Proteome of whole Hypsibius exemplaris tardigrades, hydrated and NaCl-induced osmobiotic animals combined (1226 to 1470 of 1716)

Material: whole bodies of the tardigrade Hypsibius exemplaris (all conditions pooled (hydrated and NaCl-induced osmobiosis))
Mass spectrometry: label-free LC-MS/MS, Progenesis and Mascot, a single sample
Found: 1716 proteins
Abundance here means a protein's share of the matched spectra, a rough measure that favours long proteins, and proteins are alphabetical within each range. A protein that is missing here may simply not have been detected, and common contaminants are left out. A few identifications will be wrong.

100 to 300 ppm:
gene name	accession	protein
A0A0U2RGI7	A0A0U2RGI7	Putative mucin-2
A0A0U3ABN4	A0A0U3ABN4	Histone deacetylase
BV898_00065	A0A1W0XEM9	Endoplasmic reticulum-Golgi intermediate compartment protein 1
BV898_00080	A0A1W0XEV6	Putative Neural/ectodermal development factor IMP-L2
BV898_00305	A0A1W0XFJ3	Fe2OG dioxygenase domain-containing protein
BV898_00311	A0A1W0XFQ9	SUEL-type lectin domain-containing protein
BV898_00548	A0A1W0XE20	Putative Phosphatidylethanolamine-binding protein-like protein F40A3.3
BV898_00571	A0A1W0XDS8	Cytochrome P450 2U1
BV898_00780	A0A1W0XC47	Cytochrome b-c1 complex subunit 7
BV898_00921	A0A1W0XCM6	Filaggrin
BV898_01259	A0A1W0XC32	Transmembrane 9 superfamily member
BV898_01286	A0A1W0XCE5	Nicotinate phosphoribosyltransferase
BV898_01309	A0A1W0XB39	Serine/threonine-protein phosphatase
BV898_01772	A0A1W0X9L5	Protein unc-112
BV898_01831	A0A1W0XAJ2	Coproporphyrinogen oxidase
BV898_01910	A0A1W0XA17	DNA-directed RNA polymerases I, II, and III subunit RPABC3
BV898_01915	A0A1W0XAE7	Putative NADH dehydrogenase [ubiquinone] iron-sulfur protein 8, mitochondrial
BV898_01918	A0A1W0XA62	Isoleucine--tRNA ligase, cytoplasmic
BV898_01927	A0A1W0XAP5	Isoleucine--tRNA ligase, cytoplasmic
BV898_02216	A0A1W0X8M0	Signal peptidase complex subunit 1
BV898_02392	A0A1W0X800	Cytochrome c oxidase subunit 4
BV898_02459	A0A1W0X8S0	Putative Very-long-chain 3-oxoacyl-CoA reductase-A
BV898_02472	A0A1W0X864	Putative Neprilysin-2
BV898_02732	A0A1W0X7K0	Putative Myosin-2 essential light chain
BV898_02752	A0A1W0X726	Similar to
BV898_02798	A0A1W0X7W5	Cyanate hydratase
BV898_03037	A0A1W0X5Z7	Cytochrome P450 2J5
BV898_03077	A0A1W0X6K9	Apple domain-containing protein
BV898_03183	A0A1W0X5T8	Cytochrome c oxidase subunit 5A, mitochondrial
BV898_03257	A0A1W0X5R3	Putative Leucine-rich repeat-containing protein 15
BV898_03271	A0A1W0X605	3-hydroxyacyl-CoA dehydrogenase type-2
BV898_03279	A0A1W0X5M7	Maleylacetoacetate isomerase
BV898_03617	A0A1W0X4I8	Serine-rich adhesin for platelets
BV898_03692	A0A1W0X4Z3	Mitochondrial glutamate carrier 1
BV898_03773	A0A1W0X4B1	AT hook motif protein
BV898_03939	A0A1W0X441	Putative Endothelial differentiation-related factor 1-like protein
BV898_03981	A0A1W0X3P2	Ribosome maturation protein SBDS
BV898_04230	A0A1W0X3P1	P-loop containing nucleoside triphosphate hydrolase protein
BV898_04252	A0A1W0X2D4	Trifunctional purine biosynthetic protein adenosine-3
BV898_04287	A0A1W0X2N6	Isobutyryl-CoA dehydrogenase, mitochondrial
BV898_04310	A0A1W0X362	Small integral membrane protein 15
BV898_04637	A0A1W0X1S5	NudC domain-containing protein 1
BV898_04671	A0A1W0X1U4	Diphosphomevalonate decarboxylase
BV898_04709	A0A1W0X1Z7	L-fucose kinase
BV898_04728	A0A1W0X1C6	Uncharacterized protein
BV898_04821	A0A1W0X1Q2	DUF2953 domain-containing protein
BV898_04884	A0A1W0X0Y9	Cytochrome b-c1 complex subunit 9
BV898_04963	A0A1W0X174	Putative Stromal cell-derived factor 2
BV898_05015	A0A1W0X0I1	Amino acid transporter
BV898_05110	A0A1W0X0L2	Putative Leupaxin
BV898_05284	A0A1W0WZR6	Protein CDV3 homolog
BV898_05678	A0A1W0WZ58	Homogentisate 1,2-dioxygenase
BV898_05683	A0A1W0WYW9	Putative Calumenin
BV898_05738	A0A1W0WYB4	Very-long-chain 3-oxoacyl-CoA reductase
BV898_05793	A0A1W0WYF8	Heat shock cognate 71 kDa protein
BV898_05816	A0A1W0WYM9	TMF_TATA_bd domain-containing protein
BV898_05858	A0A1W0WXZ0	Purple acid phosphatase
BV898_06177	A0A1W0WXH4	Leukocyte elastase inhibitor
BV898_06227	A0A1W0WWW6	Minor histocompatibility antigen H13
BV898_06263	A0A1W0WWZ5	Chitin-binding type-2 domain-containing protein
BV898_06540	A0A1W0WW67	Protein CASC3
BV898_06954	A0A1W0WV58	Putative Early endosome antigen 1
BV898_07023	A0A1W0WUS6	Vacuolar protein sorting-associated protein 4B
BV898_07040	A0A1W0WUW3	3-oxo-5-alpha-steroid 4-dehydrogenase (NADP(+))
BV898_07196	A0A1W0WU75	Solute carrier family 2, facilitated glucose transporter member 1
BV898_07465	A0A1W0WTD9	Putative Plasminogen
BV898_07562	A0A1W0WT31	Deltameth_res domain-containing protein
BV898_07589	A0A1W0WT77	Histone deacetylase 11
BV898_07816	A0A1W0WS75	KfrA_N domain-containing protein
BV898_07872	A0A1W0WSC3	Putative 40S ribosomal protein S30
BV898_08092	A0A1W0WRG8	WD repeat-containing protein 61
BV898_08172	A0A1W0WR81	Putative Jasmonic acid-amido synthetase JAR1
BV898_08512	A0A1W0WQE7	Multidrug resistance-associated protein 1
BV898_08568	A0A1W0WQ58	Alkylglycerone-phosphate synthase
BV898_08631	A0A1W0WPW2	Ammonium transporter Rh type B
BV898_08659	A0A1W0WPX4	Lipocln_cytosolic_FA-bd_dom domain-containing protein
BV898_08772	A0A1W0WPR4	Putative MAM and LDL-receptor class A domain-containing protein 1
BV898_08891	A0A1W0WPC4	Calmodulin
BV898_09162	A0A1W0WNN4	Dehydrogenase/reductase SDR family member 11
BV898_09204	A0A1W0WNI5	Exportin-7
BV898_09457	A0A1W0WMT3	Protein disulfide-isomerase A4
BV898_09465	A0A1W0WMQ8	Putative Translocon-associated protein subunit beta
BV898_09522	A0A1W0WMJ6	6-phosphofructo-2-kinase/fructose-2, 6-bisphosphatase
BV898_09555	A0A1W0WM11	Protein sleepless
BV898_09723	A0A1W0WLP3	Cytochrome P450 2J6
BV898_09813	A0A1W0WLP5	DUF4239 domain-containing protein
BV898_09939	A0A1W0WKZ4	CDH-cyt domain-containing protein
BV898_10068	A0A1W0WKU3	Putative Macrophage migration inhibitory factor-like protein
BV898_10139	A0A1W0WKL7	Nuclear cap-binding protein subunit 1
BV898_10232	A0A1W0WKB3	Chitin-binding type-2 domain-containing protein
BV898_10262	A0A1W0WJZ8	Secreted protein
BV898_10644	A0A1W0WIY0	Ras-related protein Rab-18-B
BV898_10686	A0A1W0WIX1	LEM domain-containing protein
BV898_10713	A0A1W0WIN7	Tetraspanin
BV898_10927	A0A1W0WI56	DUF937 domain-containing protein
BV898_11351	A0A1W0WGN9	Putative Single-stranded DNA-binding protein, mitochondrial
BV898_11415	A0A1W0WGW4	Acylpyruvase FAHD1, mitochondrial
BV898_11425	A0A1W0WGX5	Sidoreflexin
BV898_11928	A0A1W0WF70	Transferrin-binding protein-like solute binding protein
BV898_12480	A0A1W0WDI9	DUF2807 domain-containing protein
BV898_12487	A0A1W0WDJ0	Transcription elongation regulator 1
BV898_12505	A0A1W0WDM4	Protein tyrosine phosphatase type IVA 1
BV898_12561	A0A1W0WDG3	UPAR/Ly6 domain-containing protein
BV898_12808	A0A1W0WCS6	Apoptosis-inducing factor 1, mitochondrial
BV898_13027	A0A1W0WBW2	Translin
BV898_13154	A0A1W0WBJ9	Putative Epidermal growth factor receptor substrate 15-like 1
BV898_13423	A0A1W0WAT8	Gamma-glutamyltranspeptidase 1
BV898_13427	A0A1W0WAR6	LAM_G_DOMAIN domain-containing protein
BV898_13534	A0A1W0WAJ6	Phosphoribosylformylglycinamidine synthase
BV898_13584	A0A1W0WAG8	LRRCT domain-containing protein
BV898_13700	A0A1W0WA49	Putative Enhancer of mRNA-decapping protein 4
BV898_13844	A0A1W0W9J2	RNA-binding protein
BV898_13859	A0A1W0W9R3	Epoxide hydrolase 4
BV898_14269	A0A1W0W8B4	Signal peptidase complex subunit 2

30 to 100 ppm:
gene	accession	name
BV898_00240	A0A1W0XF64	Fibroin heavy chain-like
BV898_00245	A0A1W0XFI7	CTP synthase
BV898_00478	A0A1W0XDI8	Putative phosphatidate phosphatase
BV898_00839	A0A1W0XCE0	VWFC domain-containing protein
BV898_00998	A0A1W0XCV6	Protein unc-119-like protein B
BV898_01164	A0A1W0XBX2	Saccharopine dehydrogenase-like oxidoreductase
BV898_01204	A0A1W0XBW7	Synapsin
BV898_01209	A0A1W0XCL5	P-type domain-containing protein
BV898_01335	A0A1W0XB55	Putative Eukaryotic translation initiation factor 4E
BV898_01362	A0A1W0XBY5	Protein transport protein Sec24C
BV898_01431	A0A1W0XBF8	Neuronal calcium sensor 1
BV898_01471	A0A1W0XBW3	EGF-like domain-containing protein
BV898_01785	A0A1W0X9S0	Putative THAP domain-containing protein 4
BV898_01806	A0A1W0X9P8	Putative Synaptophysin
BV898_01844	A0A1W0X9U6	Mesencephalic astrocyte-derived neurotrophic factor homolog
BV898_01846	A0A1W0X9V2	Ubiquitin-conjugating enzyme E2-17 kDa
BV898_01987	A0A1W0X9U0	Putative Uroporphyrinogen decarboxylase
BV898_01999	A0A1W0X9G9	RICIN domain-containing protein
BV898_02245	A0A1W0X8M6	Twinfilin-2
BV898_02298	A0A1W0X9L3	EF-hand domain-containing protein
BV898_02404	A0A1W0X8C7	Lipocln_cytosolic_FA-bd_dom domain-containing protein
BV898_02449	A0A1W0X883	Putative Transmembrane protein 214
BV898_02455	A0A1W0X8J5	Actin-related protein 2
BV898_02512	A0A1W0X8B7	SWI/SNF complex subunit SMARCC1
BV898_02526	A0A1W0X960	RRM domain-containing protein
BV898_03311	A0A1W0X5V1	Lysosomal Pro-X carboxypeptidase
BV898_03324	A0A1W0X5X7	GLOBIN domain-containing protein
BV898_03340	A0A1W0X698	Putative Syntaxin-12
BV898_03766	A0A1W0X456	eIF-2-alpha kinase activator GCN1
BV898_03849	A0A1W0X4Y4	Small nuclear ribonucleoprotein G
BV898_03922	A0A1W0X3E7	Isopentenyl-diphosphate Delta-isomerase
BV898_04079	A0A1W0X310	Putative Prohormone-3
BV898_04374	A0A1W0X2V2	Phytanoyl-CoA dioxygenase domain-containing protein 1
BV898_04478	A0A1W0X276	RNA helicase
BV898_04584	A0A1W0X1M5	Phospholysine phosphohistidine inorganic pyrophosphate phosphatase
BV898_04665	A0A1W0X281	Caprin-1_dimer domain-containing protein
BV898_04691	A0A1W0X1W6	Putative PHD finger protein 14
BV898_04707	A0A1W0X208	Putative Dynein light chain roadblock-type 2
BV898_04729	A0A1W0X1Q3	Ig-like domain-containing protein
BV898_04732	A0A1W0X1B2	Membrane-associated guanylate kinase, WW and PDZ domain-containing protein 2
BV898_04772	A0A1W0X1G2	Zinc finger CCCH domain-containing protein 15
BV898_05014	A0A1W0X0E9	LysM domain-containing protein
BV898_05030	A0A1W0X0I8	V-type proton ATPase subunit F
BV898_05056	A0A1W0X114	1,2-dihydroxy-3-keto-5-methylthiopentene dioxygenase
BV898_05067	A0A1W0X123	Putative Sulfotransferase family cytosolic 1B member 1
BV898_05590	A0A1W0WYM2	Alpha-L-fucosidase
BV898_06153	A0A1W0WXF4	Alpha-glucosidase
BV898_06167	A0A1W0WXG5	Late embryogenesis abundant protein D-34-like
BV898_06393	A0A1W0WWP0	5'-AMP-activated protein kinase catalytic subunit alpha-2
BV898_06431	A0A1W0WWU2	DJ-1_PfpI domain-containing protein
BV898_06497	A0A1W0WWD0	DUF4419 domain-containing protein
BV898_06605	A0A1W0WVZ0	Non-POU domain-containing octamer-binding protein
BV898_06751	A0A1W0WV83	Nuclear pore complex protein Nup98-Nup96
BV898_06854	A0A1W0WVH6	Putative Smoothelin
BV898_06951	A0A1W0WV68	eIF-2B GDP-GTP exchange factor subunit epsilon
BV898_07024	A0A1W0WUS8	Uncharacterized protein
BV898_07073	A0A1W0WUD9	Beta-galactosidase-1-like protein 2
BV898_07243	A0A1W0WTT5	Putative Histidine triad nucleotide-binding protein 2, mitochondrial
BV898_07292	A0A1W0WU40	RNA-binding (RRM/RBD/RNP motifs) family protein
BV898_07665	A0A1W0WSU0	Putative Ribonuclease Oy
BV898_07702	A0A1W0WSX9	Prefoldin subunit 4
BV898_07834	A0A1W0WSD8	NADH dehydrogenase [ubiquinone] 1 alpha subcomplex subunit 6
BV898_08119	A0A1W0WRK7	U1 small nuclear ribonucleoprotein 70 kDa
BV898_08191	A0A1W0WRB0	Chitin-binding type-2 domain-containing protein
BV898_08431	A0A1W0WQL4	Transducin beta-like protein 2
BV898_08436	A0A1W0WQS2	Putative UBX domain-containing protein 1
BV898_08445	A0A1W0WQP9	Transmembrane protein 120-like protein
BV898_08486	A0A1W0WQ95	Canalicular multispecific organic anion transporter 2
BV898_08548	A0A1W0WQ72	Hva1_TUDOR domain-containing protein
BV898_08633	A0A1W0WPU8	Tudor-knot domain-containing protein
BV898_08740	A0A1W0WPM6	NADH dehydrogenase [ubiquinone] iron-sulfur protein 4, mitochondrial
BV898_08760	A0A1W0WPR8	Putative Calmodulin-5/6/7/8
BV898_08765	A0A1W0WPW7	Influenza virus NS1A-binding protein-like protein
BV898_08869	A0A1W0WP69	Chitin-binding type-3 domain-containing protein
BV898_08872	A0A1W0WPD3	Sarcosine oxidasee (formaldehyde-forming)
BV898_08987	A0A1W0WNM4	Phosphatidylinositol 5-phosphate 4-kinase type-2 alpha
BV898_09001	A0A1W0WNS5	Ryanodine receptor
BV898_09157	A0A1W0WNL1	Putative CDK5RAP3-like protein
BV898_09292	A0A1W0WN68	Mitochondrial pyruvate carrier
BV898_09377	A0A1W0WMU2	Actin-related protein 2/3 complex subunit 3
BV898_09501	A0A1W0WMB1	Polysacc_synt_4 domain-containing protein
BV898_09585	A0A1W0WM92	Nitrilase and fragile histidine triad fusion protein NitFhit
BV898_09655	A0A1W0WLS5	Alpha-centractin
BV898_09671	A0A1W0WM01	Putative Leucine-rich repeats and immunoglobulin-like domains protein 2
BV898_09728	A0A1W0WLN3	Carnitine O-acetyltransferase
BV898_09760	A0A1W0WLP7	RNA helicase
BV898_09986	A0A1W0WKZ9	Ubiquitin carboxyl-terminal hydrolase
BV898_10086	A0A1W0WKU9	Putative ergosterol biosynthetic protein 28
BV898_10259	A0A1W0WK35	Putative Troponin T
BV898_10264	A0A1W0WK47	Secreted protein
BV898_10367	A0A1W0WJV9	RRM domain-containing protein
BV898_10556	A0A1W0WJD2	Lysozyme
BV898_10674	A0A1W0WIW5	Putative Solute carrier family 15 member 1
BV898_10738	A0A1W0WIR3	Vesicle-trafficking protein SEC22b
BV898_11120	A0A1W0WHD5	Putative V-type proton ATPase subunit F
BV898_11212	A0A1W0WHJ2	Putative Sulfotransferase 1C2
BV898_11275	A0A1W0WH75	Glucosamine-6-phosphate isomerase
BV898_11571	A0A1W0WG86	Acyltransferase
BV898_11585	A0A1W0WGB1	Glycerol kinase
BV898_11612	A0A1W0WG19	Late embryogenesis abundant protein D-29
BV898_11685	A0A1W0WFW3	Putative Heterochromatin-associated protein MENT
BV898_11795	A0A1W0WFP7	Uncharacterized protein
BV898_11801	A0A1W0WFN5	Histidine ammonia-lyase
BV898_11805	A0A1W0WFQ7	SRP54 domain-containing protein
BV898_11876	A0A1W0WFA6	Putative Heterochromatin-associated protein MENT
BV898_11992	A0A1W0WF75	ZP domain-containing protein
BV898_12077	A0A1W0WEX0	Mitochondrial-processing peptidase subunit alpha
BV898_12463	A0A1W0WDG5	Putative Rho GDP-dissociation inhibitor 1
BV898_12481	A0A1W0WDI5	Phosphatidylinositol-binding clathrin assembly protein LAP
BV898_12610	A0A1W0WDD9	Rhodanese domain-containing protein
BV898_12744	A0A1W0WCU1	RNA-binding protein Nova-1
BV898_12945	A0A1W0WC78	Sulfatase-modifying factor 1
BV898_13002	A0A1W0WC91	Uncharacterized protein
BV898_13176	A0A1W0WBJ4	Pantothenate kinase 1
BV898_13253	A0A1W0WBB7	Coatomer subunit epsilon
BV898_13260	A0A1W0WBB1	Trafficking protein particle complex subunit
BV898_13330	A0A1W0WB26	SRP40_C domain-containing protein
BV898_13416	A0A1W0WAR8	Mitochondrial ATPase inhibitor
BV898_13477	A0A1W0WAN4	GLOBIN domain-containing protein
BV898_13567	A0A1W0WAE7	Protein kinase domain-containing protein
BV898_13646	A0A1W0WA62	Phospholipase A-2-activating protein
BV898_13707	A0A1W0W9Y7	DNA-directed RNA polymerase subunit
BV898_13708	A0A1W0W9U3	Calcium-binding protein 39-like
BV898_13957	A0A1W0W9D7	Paraoxonase
BV898_13963	A0A1W0W9C8	Phosphate transporter
BV898_14009	A0A1W0W8Y6	NADH dehydrogenase [ubiquinone] 1 alpha subcomplex subunit 12
BV898_14024	A0A1W0W929	Dehydrogenase
BV898_14166	A0A1W0W8L7	Putative Ribonuclease UK114
BV898_14173	A0A1W0W8J1	Nuclear receptor-binding protein
BV898_14193	A0A1W0W8K8	Guanine nucleotide-binding protein subunit alpha-11
EIF6	A0A1W0WN40	Eukaryotic translation initiation factor 6